**BCKDHB, 2-oxoisovalerate dehydrogenase subunit beta, mitochondrial in Bos taurus**

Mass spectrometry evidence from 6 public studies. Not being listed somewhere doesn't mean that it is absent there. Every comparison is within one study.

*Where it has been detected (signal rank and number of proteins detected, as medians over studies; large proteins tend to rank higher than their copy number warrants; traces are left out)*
liver [#220 of 720 (1 study)]
rumen epithelium [#1000 of 3000 (1 study)]
submandibular gland [#1600 of 3100 (1 study)]
kidney [#2200 of 5200 (1 study)]

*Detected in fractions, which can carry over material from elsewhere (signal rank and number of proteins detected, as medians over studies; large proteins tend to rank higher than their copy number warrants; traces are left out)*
heart, mitochondria [#210 of 3500 (1 study)]

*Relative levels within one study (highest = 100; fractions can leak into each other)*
oviduct decellularized extracellular matrix 100, ovarian cortex decellularized extracellular matrix 62, ovarian medulla decellularized extracellular matrix 47, endometrium decellularized extracellular matrix 41

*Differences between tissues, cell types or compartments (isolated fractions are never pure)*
Bos taurus decellularized extracellular matrix | endometrium vs oviduct | 2.4x lower (n=10)